## Exoribonuclease 1 (ERI1) in Chlorocebus sabaeus [A0A0D9RWC8]

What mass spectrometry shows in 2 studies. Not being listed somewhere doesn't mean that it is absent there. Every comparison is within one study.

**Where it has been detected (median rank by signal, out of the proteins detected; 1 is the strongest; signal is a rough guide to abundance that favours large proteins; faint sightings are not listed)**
• COS-7 cells: no. 2400 of 7900 (1 study)
• Vero E6 cells (Chlorocebus sabaeus with Severe acute respiratory syndrome coronavirus 2): no. 4100 of 6100 (1 study)
• Vero E6 cells: no. 4100 of 6100 (1 study)